== RHEB GTP-binding protein Rheb in Homo sapiens (entries 1 to 282 of 847) ==

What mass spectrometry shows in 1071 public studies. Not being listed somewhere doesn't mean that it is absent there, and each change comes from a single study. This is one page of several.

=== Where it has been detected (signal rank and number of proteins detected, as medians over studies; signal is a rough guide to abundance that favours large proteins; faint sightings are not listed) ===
- IMR-90 cells: rank 510 of 7500 (1 study)
- mesangial cells: rank 650 of 6800 (1 study)
- LX-2 cells: rank 910 of 7300 (2 studies, 860 to 970)
- hTERT RPE-1 cells: rank 940 of 7800 (2 studies, 480 to 1400)
- NCI-H292 cells: rank 830 of 6000 (1 study)
- double-positive cells: rank 830 of 5800 (1 study)
- U251 cells: rank 810 of 5400 (3 studies, 660 to 960)
- neural retina: rank 320 of 810 (1 study)
- neurons: rank 850 of 5800 (1 study)
- neural progenitor cells: rank 930 of 6500 (4 studies, 630 to 2200)
- iPSC-derived midbrain dopaminergic neurons: rank 950 of 6800 (2 studies, 930 to 980)
- iPSC-derived cardioids: rank 780 of 4600 (1 study)
- SH-SY5Y cells: rank 1000 of 7300 (14 studies, middle half 880 to 1800)
- blood platelets: rank 600 of 2600 (4 studies, 420 to 720)
- limbal epithelial stem cells: rank 760 of 4100 (1 study)
- iPSC-derived dopaminergic neurons: rank 1100 of 8800 (1 study)
- BLM cells: rank 1100 of 7700 (1 study)
- glioma stem cells: rank 1000 of 7000 (3 studies, 840 to 1400)
- MDA-MB-231-LM2 cells: rank 930 of 5600 (1 study)
- H441 cells: rank 1100 of 7600 (3 studies, 1100 to 1300)
- SK-MEL-2 cells: rank 1000 of 6600 (1 study)
- THP-1 macrophages (Homo sapiens with Vaccinia virus): rank 1100 of 7200 (1 study)
- SNU-387 cells: rank 1000 of 6300 (2 studies, 500 to 1500)
- MDA-MB-415 cells: rank 820 of 4000 (1 study)
- microglia: rank 1100 of 7200 (1 study)
- MNT-1 cells: rank 990 of 5800 (2 studies, 830 to 1200)
- DAOY cells: rank 1000 of 5900 (2 studies, 600 to 1400)
- GAMG cells: rank 1100 of 7000 (2 studies, 1000 to 1200)
- temporal cortex: rank 920 of 4800 (2 studies, 790 to 1100)
- CaOV3 cells: rank 950 of 5000 (1 study)
- WM239A cells: rank 1100 of 7200 (1 study)
- SW480 cells: rank 1100 of 6700 (8 studies, middle half 830 to 1400)
- JJN-3 cells: rank 1300 of 8400 (1 study)
- NCI-H1975 cells: rank 1000 of 5500 (2 studies, 920 to 1100)
- KURAMOCHI cells: rank 1000 of 5100 (1 study)
- glioblastoma cells: rank 1100 of 6400 (5 studies, 940 to 1500)
- BT-20 cells: rank 1100 of 6000 (2 studies, 780 to 1400)
- SK-MEL-147 cells: rank 1300 of 8000 (1 study)
- prefrontal cortex: rank 1000 of 4900 (2 studies, 820 to 1200)
- U-87 MG cells: rank 1300 of 7400 (3 studies, 1000 to 1600)
- telencephalic organoids: rank 1100 of 5900 (1 study)
- OVCAR-8 cells: rank 1100 of 6000 (3 studies, 1000 to 1200)
- cholangiocytes: rank 1300 of 7500 (1 study)
- HT-1080 cells: rank 1100 of 5000 (5 studies, 730 to 2100)
- AC16 cells: rank 1200 of 6500 (2 studies, 960 to 1500)
- stem cell-derived cerebral organoids: rank 1100 of 5600 (1 study)
- cervical squamous cell carcinoma cells: rank 1200 of 6300 (1 study)
- 1321N1 cells: rank 1600 of 11000 (1 study)
- LN-229 cells: rank 820 of 2900 (1 study)
- LN-18 cells: rank 730 of 2300 (1 study)
- dermal microvascular endothelial cells: rank 1300 of 6700 (2 studies, 1000 to 1500)
- differentiated neural progenitor cells: rank 1200 of 5900 (1 study)
- ES-2 cells: rank 1100 of 4800 (1 study)
- differentiated neurons: rank 890 of 3200 (1 study)
- Merkel cell carcinoma xenograft tumor (Homo sapiens with Mus musculus): rank 1600 of 11000 (1 study)
- KM12SM cells: rank 1300 of 6700 (1 study)
- neuroblastoma cells: rank 980 of 3800 (1 study)
- HEK293A cells: rank 1000 of 4400 (1 study)
- ChiPS4 cells: rank 980 of 3900 (1 study)
- low-grade serous ovarian cancer cells: rank 930 of 3400 (1 study)
- H1792 cells: rank 860 of 2900 (1 study)
- OVSAHO cells: rank 1100 of 5000 (1 study)
- LS1034 cells: rank 1400 of 7900 (1 study)
- platelets: rank 930 of 3300 (6 studies, 650 to 1500)
- ARPE-19 cells: rank 1300 of 6600 (2 studies, 1000 to 1600)
- valve interstitial cells: rank 1400 of 7600 (1 study)
- tumor pericytes: rank 1200 of 5600 (1 study)
- A431 cells: rank 1300 of 6200 (4 studies, 990 to 2200)
- liver spheroids: rank 1300 of 5900 (1 study)
- SNU-423 cells: rank 1400 of 6600 (1 study)
- NB1 cells: rank 1500 of 8300 (2 studies, 780 to 2300)
- HUVEC: rank 1400 of 6500 (5 studies, 1200 to 2100)
- SK-N-BE(2)-C cells: rank 1200 of 4700 (1 study)
- induced neurons: rank 1300 of 5900 (5 studies, 1200 to 3500)
- A375R cells: rank 1300 of 5600 (1 study)
- neuroepithelial stem cells: rank 960 of 3200 (1 study)
- A-498 cells: rank 1200 of 5300 (2 studies, 950 to 1500)
- glioblastoma primary cells: rank 960 of 3200 (1 study)
- HLE-B3 cells: rank 1200 of 4600 (1 study)
- H4 neuroglioma cells: rank 1000 of 3500 (1 study)
- cancer-associated fibroblasts: rank 1400 of 6700 (2 studies)
- retina: rank 1100 of 4100 (2 studies, 970 to 1200)
- iPSC-derived neuronal cells: rank 1500 of 7600 (1 study)
- neural stem cells: rank 1600 of 8400 (2 studies, 1300 to 1800)
- SiHa cells (Homo sapiens with Human papillomavirus type 16): rank 1100 of 3900 (1 study)
- JHOC-5 cells: rank 1400 of 6900 (2 studies, 1100 to 1800)
- ACHN cells: rank 1000 of 3400 (1 study)
- MDA-MB-231 cells: rank 1200 of 4700 (33 studies, middle half 860 to 1500)
- myotubes: rank 1200 of 4800 (1 study)
- HK-2 cells (Homo sapiens with Severe acute respiratory syndrome coronavirus 2): rank 1200 of 4300 (1 study)
- LM2 cells: rank 1500 of 7400 (1 study)
- H1299 cells: rank 1500 of 7300 (3 studies, 740 to 1700)
- MDA-MB-436 cells: rank 720 of 1600 (1 study)
- cerebral cortex: rank 1300 of 5500 (5 studies, 1000 to 2100)
- BT-549 cells: rank 1400 of 5900 (4 studies, 1000 to 1500)
- T-REx-293 cells: rank 1500 of 7100 (2 studies, 1100 to 1900)
- iPSC-derived cardiomyocyte differentiation culture: rank 1200 of 4400 (1 study)
- iPSC-derived endothelial cells: rank 1500 of 6700 (1 study)
- NCI-H23 cells: rank 1300 of 5400 (2 studies)
- SaOS-2 cells: rank 1300 of 5400 (2 studies, 1100 to 1500)
- HMEC-1 cells: rank 1000 of 3300 (1 study)
- RD cells: rank 1600 of 7700 (2 studies, 810 to 2300)
- placenta barrier model: rank 1500 of 7000 (1 study)
- fibroblasts: rank 1400 of 5700 (6 studies, 1000 to 3700)
- Purkinje cells: rank 1000 of 3400 (1 study)
- patient-derived glioblastoma cells: rank 1200 of 4100 (1 study)
- vertebra: rank 1400 of 5700 (1 study)
- SK-MEL-239 cells: rank 1200 of 4700 (1 study)
- 293T cells (Homo sapiens with Severe acute respiratory syndrome coronavirus 2): rank 1600 of 7600 (1 study)
- OKF6/TERT1 cells: rank 1200 of 4100 (1 study)
- Caki-1 cells: rank 1100 of 3400 (1 study)
- HFFF-TERT fibroblasts (Homo sapiens with Vaccinia virus): rank 1500 of 6900 (2 studies, 1100 to 2000)
- Flp-In 293 cells: rank 1600 of 7700 (1 study)
- KM12 cells: rank 1400 of 5500 (2 studies, 360 to 2400)
- MRC-5 cells: rank 1300 of 4700 (2 studies, 860 to 1700)
- substantia nigra: rank 1300 of 4800 (3 studies, 1000 to 1500)
- HFF-1 cells (Homo sapiens with Human betaherpesvirus 5): rank 1300 of 5100 (1 study)
- LM3 cells: rank 1400 of 5300 (1 study)
- 2-cell embryo: rank 1500 of 6100 (1 study)
- midbrain organoids: rank 1200 of 4400 (2 studies, 950 to 1500)
- cancer cell lines: rank 1600 of 6900 (2 studies, 1400 to 1700)
- triple-negative breast cancer cells: rank 890 of 2300 (1 study)
- Huh1 cells: rank 1400 of 5900 (2 studies, 940 to 1900)
- SW620 cells: rank 1500 of 6500 (5 studies, 990 to 1800)
- Panc-1 cells: rank 1400 of 5600 (8 studies, middle half 1300 to 1600)
- OE19 cells: rank 1100 of 3200 (1 study)
- LGG275 astrocytoma cells: rank 1400 of 5300 (1 study)
- kidney tubular epithelial cells: rank 1800 of 9200 (1 study)
- MRC-5 cells (Homo sapiens with Simian adenovirus Y25 with Severe acute respiratory syndrome coronavirus 2): rank 1500 of 5900 (1 study)
- Huh7 cells (Homo sapiens with SARS coronavirus): rank 1500 of 6500 (1 study)
- HFF-1 cells: rank 1300 of 4700 (4 studies, 1100 to 1800)
- RMG-1 cells: rank 960 of 2500 (1 study)
- lung microvascular endothelial cells: rank 1300 of 4600 (1 study)
- EA.hy926 cells: rank 1700 of 7900 (2 studies, 1200 to 2200)
- brainstem: rank 1200 of 4000 (1 study)
- A1847 cells: rank 1300 of 4400 (1 study)
- A549 cells: rank 1600 of 6300 (26 studies, middle half 1200 to 1900)
- pancreatic neuroendocrine neoplasm: rank 1600 of 7000 (1 study)
- IMR-32 cells: rank 1100 of 3200 (1 study)
- pheochromocytoma cells: rank 1200 of 3600 (1 study)
- pericytes: rank 1600 of 6500 (1 study)
- breast cell lines: rank 950 of 2300 (1 study)
- HAP1 cells: rank 1600 of 7100 (11 studies, middle half 1500 to 2000)
- cerebral organoids: rank 1500 of 6100 (7 studies, 1300 to 3600)
- SK-MEL-28 cells: rank 1700 of 7000 (2 studies, 820 to 2500)
- DU145 cells: rank 1600 of 6200 (2 studies, 1300 to 1800)
- MOLM-13 cells: rank 1500 of 5800 (3 studies, 800 to 3100)
- synovial membrane: rank 1700 of 7000 (1 study)
- NCI-H660 cells: rank 1900 of 9500 (1 study)
- BT-474 cells: rank 1500 of 5800 (4 studies, 1000 to 1700)
- HT-29 cells: rank 1700 of 7100 (6 studies, 870 to 2100)
- HFFF-TERT fibroblasts: rank 1700 of 6900 (2 studies, 1100 to 2200)
- U1 cells (Homo sapiens with Human immunodeficiency virus 1): rank 1600 of 6400 (1 study)
- peripheral blood mononuclear cells: rank 1600 of 6300 (3 studies, 1600 to 2100)
- AGS cells: rank 1500 of 5300 (3 studies, 1400 to 1500)
- UMRC-2 cells: rank 990 of 2400 (1 study)
- A549 cells (Homo sapiens with Severe acute respiratory syndrome coronavirus 2): rank 1200 of 3600 (3 studies, 1100 to 1900)
- Calu-3 cells (Homo sapiens with Severe acute respiratory syndrome coronavirus 2): rank 1700 of 7400 (4 studies, 1500 to 2200)
- A549 cells (Homo sapiens with Influenza A virus): rank 1700 of 7100 (4 studies, 1400 to 3700)
- melanoma: rank 1700 of 7300 (3 studies, 740 to 2100)
- iPSC-derived midbrain progenitor cells: rank 1700 of 6700 (1 study)
- SW1463 cells: rank 1900 of 8600 (1 study)
- iPSC-derived neurons: rank 1700 of 6800 (6 studies, 1100 to 2700)
- T-ALL cells: rank 1800 of 7500 (1 study)
- monocyte-derived macrophages: rank 1400 of 5000 (8 studies, middle half 1400 to 1800)
- GSC456 glioblastoma stem cells: rank 1700 of 7000 (1 study)
- sputum: rank 1000 of 2600 (1 study)
- RPTEC/TERT1 cells: rank 1200 of 3300 (2 studies, 1100 to 1200)
- carotid atherosclerotic plaque: rank 1400 of 4400 (1 study)
- dentate gyrus: rank 1400 of 4900 (1 study)
- GP2d cells: rank 1600 of 6200 (1 study)
- KGN cells: rank 1300 of 4100 (3 studies, 1000 to 1400)
- iPSC-derived macrophages: rank 1400 of 4500 (4 studies, 1000 to 2100)
- fibroblasts (Homo sapiens with Human betaherpesvirus 5): rank 1700 of 6900 (1 study)
- K562 cells: rank 1600 of 6000 (22 studies, middle half 1200 to 1700)
- Hs 578T cells: rank 1600 of 5600 (2 studies, 1300 to 1800)
- osteoblasts: rank 1800 of 7100 (1 study)
- HCC1937 cells: rank 1300 of 4100 (1 study)
- SKOV3-IP1 cells: rank 1700 of 6300 (1 study)
- THP-1 macrophages: rank 1500 of 4800 (8 studies, middle half 870 to 1700)
- 786-O cells: rank 980 of 2200 (1 study)
- PC-3 cells: rank 1700 of 6400 (9 studies, middle half 1300 to 2100)
- articular chondrocytes: rank 1800 of 7200 (1 study)
- HPNE cells: rank 1500 of 4900 (1 study)
- MDA-MB-468 cells: rank 1600 of 5600 (5 studies, 1300 to 2200)
- trophectoderm-like cells: rank 2000 of 8600 (1 study)
- pelvis: rank 1600 of 5400 (1 study)
- 22Rv1 cells: rank 1600 of 6000 (5 studies, 870 to 2600)
- SK-N-SH cells (Homo sapiens with Severe acute respiratory syndrome coronavirus 2): rank 1500 of 4600 (1 study)
- MIA PaCa-2 cells: rank 1700 of 6100 (9 studies, middle half 1500 to 2000)
- dermal fibroblasts: rank 1600 of 5300 (10 studies, middle half 1400 to 1900)
- MO3.13 cells: rank 1200 of 3200 (1 study)
- HEK293T cells: rank 1600 of 5700 (37 studies, middle half 1200 to 2600)
- HFFF2 cells (Homo sapiens with Human betaherpesvirus 5): rank 1800 of 6800 (1 study)
- NCH82 cells: rank 1100 of 2600 (1 study)
- brain: rank 1500 of 4700 (5 studies, 1000 to 1700)
- COR-L24 cells: rank 2000 of 8500 (1 study)
- amygdala: rank 900 of 1700 (1 study)
- HUVEC-CS cells: rank 1700 of 5900 (1 study)
- mammary epithelial and breast cancer cell lines: rank 1400 of 4300 (1 study)
- 3D bone model: rank 1300 of 3300 (1 study)
- PANC-1 and stellate cell co-culture: rank 1000 of 2200 (1 study)
- brain endothelial cells: rank 2000 of 8500 (1 study)
- cultured cancer cells: rank 2000 of 8300 (1 study)
- aortic endothelial cells: rank 1700 of 6100 (2 studies, 1400 to 2000)
- 451Lu cells: rank 1400 of 4000 (1 study)
- OVCAR-3 cells: rank 2100 of 8700 (2 studies, 870 to 3200)
- olfactory bulb: rank 1200 of 3000 (2 studies, 930 to 1500)
- iPSC-derived cortical neurons: rank 1600 of 5500 (2 studies, 1500 to 1800)
- osteosarcoma cells: rank 1900 of 7100 (1 study)
- lymphoma cell lines: rank 2100 of 9100 (1 study)
- K029A cells: rank 1800 of 6600 (1 study)
- A375 cells: rank 1700 of 6000 (13 studies, middle half 1300 to 1900)
- RPE1 cells: rank 1500 of 4600 (3 studies, 1200 to 1900)
- MCF10A cells: rank 1800 of 6300 (7 studies, 1400 to 2500)
- Panc 10.05 cells: rank 1700 of 5500 (1 study)
- HEK293 cells: rank 1800 of 6600 (39 studies, middle half 1300 to 2500)
- Calu-3 cells: rank 1900 of 7400 (2 studies, 1600 to 2300)
- induced pluripotent stem cells: rank 2000 of 7700 (15 studies, middle half 1400 to 2500)
- NT2-D1 cells: rank 1600 of 4800 (1 study)
- EGI-1 cells: rank 1700 of 5800 (1 study)
- pancreatic islets: rank 1700 of 5800 (2 studies, 1600 to 1900)
- PC-3 and PC-3M cells: rank 1200 of 2600 (1 study)
- iPSC-derived astrocytes (Homo sapiens with JC polyomavirus): rank 2000 of 7600 (1 study)
- middle temporal gyrus: rank 1300 of 3200 (1 study)
- amniotic fluid cells: rank 1200 of 2700 (1 study)
- pancreatic stellate cells: rank 1500 of 4200 (1 study)
- premotor cortex: rank 1400 of 3700 (1 study)
- SNU-C5 cells (Homo sapiens with Escherichia coli): rank 2200 of 9100 (1 study)
- A2780 cells: rank 2000 of 7300 (3 studies, 1300 to 2300)
- SK-OV-3 cells: rank 1600 of 4900 (2 studies)
- white matter: rank 1300 of 3100 (4 studies, 610 to 1800)
- cortical organoids: rank 1600 of 4900 (4 studies, 1200 to 1800)
- macrophages: rank 1400 of 3600 (2 studies, 1200 to 1500)
- luminal progenitor cells: rank 1800 of 5800 (1 study)
- SNU-C5 cells: rank 2100 of 8000 (1 study)
- RS4;11 cells: rank 1800 of 5800 (1 study)
- cardiac endothelial cells: rank 2100 of 8400 (1 study)
- embryoid bodies: rank 2000 of 7200 (1 study)
- CD8+ CAR-T cells: rank 1900 of 6400 (1 study)
- SUM159PT cells: rank 1700 of 5600 (4 studies, 1000 to 2600)
- vertebra bone marrow: rank 1700 of 5400 (1 study)
- colon cancer cells: rank 1800 of 6100 (1 study)
- mature monocyte-derived dendritic cells: rank 1400 of 3800 (1 study)
- astrocytes: rank 1600 of 4800 (2 studies, 1600 to 1700)
- Huh-7 Lunet cells: rank 1200 of 2700 (1 study)
- hCMEC/D3 cells: rank 1700 of 5500 (2 studies, 1600 to 1800)
- A549 cells (Homo sapiens with Influenza B virus): rank 1700 of 5300 (1 study)
- germinal vesicle oocytes: rank 1800 of 6000 (1 study)
- adipocytes: rank 1400 of 3700 (2 studies, 1100 to 1800)
- sensorimotor cortex: rank 1300 of 3200 (1 study)
- LNCaP AI cells: rank 1900 of 6700 (1 study)
- pericytes (Homo sapiens with Human immunodeficiency virus 1 with Severe acute respiratory syndrome coronavirus 2): rank 1900 of 6500 (1 study)
- KM12L4a cells: rank 1800 of 5600 (1 study)
- breast tumor: rank 1700 of 4900 (3 studies, 920 to 2500)
- renal proximal tubular epithelial cells (Homo sapiens with BK polyomavirus): rank 2100 of 7500 (1 study)
- RKO cells: rank 1700 of 5200 (9 studies, middle half 1500 to 1800)
- liver endothelial cells: rank 2200 of 8400 (1 study)
- KM12C cells: rank 2000 of 6800 (1 study)
- T24 cells: rank 1600 of 4400 (4 studies, 390 to 1800)
- IGROV1 cells: rank 1700 of 5200 (1 study)
- A549 cells (Homo sapiens with Simian adenovirus Y25 with Severe acute respiratory syndrome coronavirus 2): rank 1900 of 6400 (1 study)
- Huh7 cells (Homo sapiens with Severe acute respiratory syndrome coronavirus 2): rank 1800 of 5900 (2 studies, 1800 to 1900)
- MOLT-4 cells: rank 1800 of 5600 (2 studies, 1400 to 2200)
- blood outgrowth endothelial cells: rank 2200 of 8300 (1 study)
- RD cells (Homo sapiens with Enterovirus A71): rank 1200 of 2600 (1 study)
- MelJuSo cells: rank 1700 of 5000 (2 studies)
- HEK293 Flp-In cells: rank 2200 of 8400 (1 study)
- THP-1 cells: rank 1700 of 5000 (16 studies, middle half 1300 to 2200)
- NIH:OVCAR-3 cells: rank 1700 of 4900 (1 study)
- frontal lobe: rank 1300 of 3000 (1 study)
- pancreatic cancer cells: rank 1900 of 6300 (3 studies, 1600 to 3200)
- Caki-2 cells: rank 1400 of 3300 (1 study)
- BE(2)-C cells: rank 1800 of 5400 (2 studies, 1300 to 2300)
- monocyte-derived mature dendritic cells: rank 1500 of 3900 (1 study)
- HCT116 cells: rank 1800 of 5800 (27 studies, middle half 1600 to 2200)
- MCF-7 cells: rank 1800 of 5400 (23 studies, middle half 1500 to 2100)
- soleus muscle: rank 1500 of 3600 (1 study)
- Mono-Mac-6 cells: rank 1900 of 6000 (1 study)
- SK-BR-3 cells: rank 1800 of 5600 (3 studies, 1500 to 2900)
- PL-21 cells: rank 1900 of 5700 (1 study)
- OMM2.5 cells: rank 1400 of 3400 (1 study)